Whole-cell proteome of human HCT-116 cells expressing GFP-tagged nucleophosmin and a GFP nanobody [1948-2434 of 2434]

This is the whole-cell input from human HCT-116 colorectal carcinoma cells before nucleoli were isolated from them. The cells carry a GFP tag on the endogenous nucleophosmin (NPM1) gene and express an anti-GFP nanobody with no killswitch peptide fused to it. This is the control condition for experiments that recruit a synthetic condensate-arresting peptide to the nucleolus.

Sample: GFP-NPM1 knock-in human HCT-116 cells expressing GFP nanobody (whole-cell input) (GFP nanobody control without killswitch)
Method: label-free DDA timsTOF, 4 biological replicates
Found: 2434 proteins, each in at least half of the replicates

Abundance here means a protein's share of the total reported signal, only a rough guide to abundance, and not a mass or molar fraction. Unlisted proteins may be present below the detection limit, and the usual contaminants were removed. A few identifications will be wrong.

Rank	Gene	Amount (ppm)
1948	SEPTIN6	61
1949	ECI2	61
1950	CACTIN	61
1951	C19orf25	61
1952	SNX6	61
1953	PPP1R7	61
1954	SDF2L1	60
1955	TTC4	60
1956	PPIL1	60
1957	GTF3C4	60
1958	DUS3L	60
1959	NT5DC1	60
1960	NUP58	59
1961	HECTD1	59
1962	PHF3	59
1963	KNL1	59
1964	CSNK1D	59
1965	GOLM2	59
1966	NMD3	59
1967	RPUSD2	59
1968	HLA-C	59
1969	POLR2F	59
1970	WDR18	59
1971	RDH13	59
1972	UBR4	59
1973	ZFAND5	59
1974	BAG1	58
1975	NOL10	58
1976	MAP1S	58
1977	NCAPD3	58
1978	TSFM	58
1979	CPNE3	58
1980	COPS7A	58
1981	ABRAXAS2	58
1982	RAD18	58
1983	NSRP1	58
1984	WAPL	58
1985	FERMT2	57
1986	GSTO1	57
1987	RBM7	57
1988	CIZ1	57
1989	PARVA	56
1990	PRPF38B	56
1991	SUGP2	56
1992	NUSAP1	56
1993	ZC2HC1A	56
1994	HSDL2	56
1995	ANKLE2	56
1996	MRPL28	56
1997	UBFD1	56
1998	DNAJA2	56
1999	ZNF598	56
2000	SLC7A2	56
2001	CDC34	56
2002	NFKB2	56
2003	ATXN10	56
2004	UCHL3	56
2005	MORF4L1	56
2006	PRIM1	56
2007	RAB8A	56
2008	MRPL43	55
2009	MINK1	55
2010	LCOR	55
2011	ZFYVE16	55
2012	LYRM7	55
2013	EYA3	55
2014	SWAP70	55
2015	MCM7	55
2016	PACSIN3	55
2017	ASDURF	55
2018	CCDC59	54
2019	POLR1A	54
2020	MAGOHB	54
2021	MCM5	54
2022	CHD8	54
2023	SLX9	54
2024	MRPS28	54
2025	COIL	54
2026	IMPDH1	54
2027	PTPN1	54
2028	CDC73	54
2029	CRK	54
2030	THOC7	53
2031	YTHDC1	53
2032	MORF4L2	53
2033	BIN1	53
2034	LSM12	53
2035	DDX56	53
2036	SPATS2	53
2037	AARSD1	53
2038	IGF2BP2	53
2039	MECP2	53
2040	BUB1	52
2041	GTF3C3	52
2042	DNAJC1	52
2043	LONP1	52
2044	ABHD10	52
2045	PNP	52
2046	BPTF	52
2047	NAF1	52
2048	MED1	52
2049	ACAP2	52
2050	NDRG1	51
2051	ITPA	51
2052	TMF1	51
2053	RSF1	51
2054	TKFC	51
2055	BRD4	51
2056	MRRF	51
2057	POLR2D	51
2058	AIF1L	51
2059	GOLGA3	51
2060	NUP42	51
2061	IKBIP	51
2062	BLVRB	51
2063	AAK1	51
2064	EIF2B5	50
2065	LAD1	50
2066	PPP2R5D	50
2067	ITSN1	50
2068	JUND	50
2069	GINS2	50
2070	PIR	50
2071	URI1	50
2072	GTF2E1	50
2073	ECHDC1	50
2074	ASMTL	50
2075	MRPL27	50
2076	HELLS	50
2077	EPS15	50
2078	STEEP1	50
2079	PPP3R1	50
2080	MBD3	50
2081	POLDIP2	49
2082	RIPK1	49
2083	RAB21	49
2084	C8orf33	49
2085	ESYT2	49
2086	PTK7	49
2087	CEP43	49
2088	TP53BP2	49
2089	ECPAS	49
2090	MPHOSPH6	49
2091	MED10	48
2092	MRPL30	48
2093	NIPBL	48
2094	QRICH1	48
2095	MRPL9	48
2096	POLE4	48
2097	AIMP2	48
2098	CTSD	48
2099	KITLG	48
2100	NAPG	48
2101	PDCD6	48
2102	RNF114	48
2103	MMUT	47
2104	MESD	47
2105	GMNN	47
2106	RAD50	47
2107	CIP2A	47
2108	GOLGA5	47
2109	CRACD	47
2110	PMM2	47
2111	DLGAP5	47
2112	MRPL58	47
2113	SPCS2	47
2114	PHIP	47
2115	MED15	47
2116	TBCE	47
2117	CTSB	46
2118	ATP6V1H	46
2119	LARP7	46
2120	ADD1	46
2121	NKTR	46
2122	PSMD13	46
2123	ZW10	46
2124	GAA	46
2125	FAM114A1	46
2126	FNBP4	46
2127	TIMELESS	45
2128	HDAC1	45
2129	LIG3	45
2130	GSR	45
2131	PIP4K2C	45
2132	PPP4R1	45
2133	ATRX	45
2134	UBQLN2	45
2135	PRKCA	45
2136	ALDH1B1	45
2137	MAP7D3	45
2138	DST	45
2139	PSMD8	45
2140	FLOT2	45
2141	BICD2	44
2142	RAI14	44
2143	ARHGAP12	44
2144	MAGEA9	44
2145	ZWINT	44
2146	RPL30	44
2147	RBM27	44
2148	KIF22	44
2149	GPATCH8	44
2150	PAXBP1	44
2151	DHX8	44
2152	DDX52	44
2153	CSTF2T	44
2154	MPRIP	44
2155	WDR36	44
2156	BLMH	44
2157	TNRC6A	44
2158	VDAC3	44
2159	KIF23	43
2160	SNRNP27	43
2161	SRSF8	43
2162	GSK3B	43
2163	OTUB1	43
2164	LENG1	43
2165	RBM19	43
2166	CWC25	43
2167	RABEP1	43
2168	KIF11	43
2169	TIMM10	43
2170	CAMSAP2	43
2171	CLASP2	43
2172	SSR4	43
2173	NOL8	43
2174	CNP	42
2175	FHOD1	42
2176	DLG1	42
2177	HSPA13	42
2178	SNRPF	42
2179	DHPS	42
2180	C2orf49	42
2181	DPYSL2	42
2182	PCYT1A	42
2183	GBF1	41
2184	ARPC4	41
2185	SUPT4H1	41
2186	ZNF217	41
2187	SAR1A/SAR1B	41
2188	UPF2	41
2189	ARID1B	40
2190	MRPL46	40
2191	NDE1	40
2192	GPHN	40
2193	SEL1L	40
2194	SYF2	40
2195	TASOR2	40
2196	AKR1A1	40
2197	PUM3	40
2198	WDR33	40
2199	RWDD1	40
2200	ZNF787	39
2201	MNAT1	39
2202	SNX9	39
2203	RAVER2	39
2204	DDX41	39
2205	FLII	38
2206	TPD52L1	38
2207	ELOA	38
2208	SLMAP	38
2209	SNIP1	38
2210	POLR2B	38
2211	C1orf122	38
2212	LAMC1	38
2213	PPAT	37
2214	FOSL1	37
2215	ABLIM1	37
2216	OGFOD1	37
2217	MGA	37
2218	DHX36	37
2219	SPEN	37
2220	HOMER3	36
2221	NUP107	36
2222	ITPR3	36
2223	FN3KRP	36
2224	ATG16L1	36
2225	SETD1A	36
2226	AKAP13	36
2227	CTPS1	36
2228	ALG5	36
2229	SLC4A2	36
2230	STK10	35
2231	IGF2R	35
2232	MLLT10	35
2233	ATP6V1B2	35
2234	SREK1	35
2235	LRRC41	35
2236	MAGED1	35
2237	PPP1R11	34
2238	FECH	34
2239	CTSZ	34
2240	CPOX	34
2241	PTPN12	34
2242	TACC2	34
2243	PALM	34
2244	TWF2	34
2245	EIF2B3	34
2246	XPC	34
2247	DGCR8	34
2248	GGH	34
2249	CNOT9	33
2250	PPP4R3B	33
2251	YKT6	33
2252	SMARCAD1	33
2253	GBE1	33
2254	GOLGA2	33
2255	PLOD1	33
2256	NEDD1	33
2257	USP19	33
2258	SERPINB1	32
2259	TBC1D5	32
2260	SUPT5H	32
2261	PIP4K2B	32
2262	DDX50	32
2263	ZFAND1	32
2264	POLR2C	32
2265	TNRC6B	32
2266	MYL6B	31
2267	CD46	31
2268	ASRGL1	31
2269	TSEN34	31
2270	RFX1	31
2271	KHDRBS3	31
2272	BUD13	31
2273	SPTLC1	30
2274	CKAP2	30
2275	IDH3B	30
2276	PMF1	30
2277	BAIAP2L1	30
2278	BOD1L1	30
2279	RBM38/RBM24	29
2280	POLR3D	29
2281	FTL	29
2282	CYRIB	29
2283	GPN1	29
2284	UTP11	29
2285	INTS12	28
2286	PDP1	28
2287	SEH1L	28
2288	SEC22B	28
2289	NANS	28
2290	POLD3	28
2291	CNOT4	28
2292	GIT2	28
2293	CYC1	28
2294	JUP	28
2295	MLLT11	28
2296	EXOSC5	28
2297	CSNK2A2	28
2298	KAT7	27
2299	FAM162A	27
2300	CRELD2	27
2301	TSTD1	27
2302	PITHD1	27
2303	TMED9	27
2304	CUX1	27
2305	SRGAP1	27
2306	SELENOF	27
2307	ALAS1	26
2308	CDC123	26
2309	MYO18A	26
2310	TFAP4	26
2311	H2BC26	26
2312	TAF8	26
2313	CDCA5	26
2314	TRUB1	26
2315	PIK3R4	26
2316	MRPL57	26
2317	BUB1B	25
2318	ELP1	25
2319	MFF	25
2320	ZNF148	25
2321	RANBP10	25
2322	ARRB2	25
2323	ZNHIT3	25
2324	ELP3	25
2325	ARHGEF2	25
2326	COA3	24
2327	EXOC7	24
2328	NECAP2	24
2329	MIA2	24
2330	VTI1A	24
2331	PDLIM3	24
2332	SETX	24
2333	ANXA11	24
2334	DNMBP	24
2335	AMPD2	23
2336	FOXJ3	23
2337	AKAP9	23
2338	WDR3	23
2339	KIF15	23
2340	GRIPAP1	23
2341	PPP2R2A	22
2342	EHD2	22
2343	ECD	22
2344	SAMD1	22
2345	CEP131	22
2346	CALCOCO2	22
2347	GINS4	22
2348	TOE1	22
2349	PGM2	22
2350	RAMAC/RAMACL	22
2351	CETN3	21
2352	PPIP5K2/PPIP5K1	21
2353	WIZ	21
2354	APRT	21
2355	VPS72	21
2356	DPH2	21
2357	BID	21
2358	SMARCB1	21
2359	KAT8	21
2360	MRPS30	21
2361	THYN1	21
2362	STAU2	20
2363	QKI	20
2364	EBAG9	20
2365	APP	20
2366	ESS2	20
2367	UQCRQ	20
2368	MRPS33	20
2369	ASAH1	20
2370	PRCP	20
2371	CWC22	20
2372	HRAS/NRAS/KRAS	19
2373	UTP23	19
2374	GTF3C1	19
2375	GATC	19
2376	GCLM	19
2377	MORC2	19
2378	GLRX	18
2379	TIMM29	18
2380	NCOA3	17
2381	SERPINB6	17
2382	CYB5R3	17
2383	FSAF1	17
2384	KIF1B	17
2385	TENT4B	17
2386	PSMD10	17
2387	RSBN1L	16
2388	IRF2BP1	16
2389	RGPD3	16
2390	VCAN	16
2391	PPIH	16
2392	GABPA	16
2393	HMBS	16
2394	AQR	16
2395	NOM1	16
2396	MRPS9	15
2397	MCRS1	15
2398	TTLL12	15
2399	LMO7	15
2400	OSTF1	15
2401	EDRF1	15
2402	SLC39A6	14
2403	ZMYND8	14
2404	POM121	14
2405	DUS2	14
2406	MRPL48	14
2407	GUF1	14
2408	SCRN1	14
2409	SMARCD2	13
2410	NUFIP1	13
2411	LSM8	13
2412	ZNF512B	13
2413	SPECC1	13
2414	YEATS2	13
2415	SETD3	12
2416	ATG5	12
2417	NIPSNAP1	12
2418	POLR2J/POLR2J2/POLR2J3	12
2419	ACSL4	12
2420	LNPK	12
2421	BPNT2	12
2422	EMC2	12
2423	CREG1	12
2424	MLEC	12
2425	VPS26A	11
2426	RMDN1	11
2427	TRMT6	11
2428	ZGPAT	11
2429	KIF21A	11
2430	APTX	11
2431	ZNF644	8.8
2432	TTI2	8.8
2433	HMGXB4	8.5
2434	EIF4E2	5.4